# RHTO_02911 ATP synthase mitochondrial f1 complex assembly factor 2 in Rhodotorula toruloides

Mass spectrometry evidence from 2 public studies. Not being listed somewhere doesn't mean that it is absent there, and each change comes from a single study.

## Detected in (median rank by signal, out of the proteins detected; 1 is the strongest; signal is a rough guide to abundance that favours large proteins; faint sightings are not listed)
  cultured cells | no. 1500 of 3000 (2 studies, 1400 to 1600)

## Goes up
  Rhodotorula toruloides cells grown on xylose in batch bioreactors | adapted strain with 20 mmol/L H2O2 (171 h) vs parental strain without H2O2 (168 h), both in late stationary phase | 1.6× (n=3)

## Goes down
  Rhodotorula toruloides cells grown on xylose in batch bioreactors | 120 h stationary phase vs 48 h exponential phase | 1.9× (n=3)
  Rhodotorula toruloides cells grown on xylose in batch bioreactors | 168 h late stationary phase vs 48 h exponential phase | 2.1× (n=3)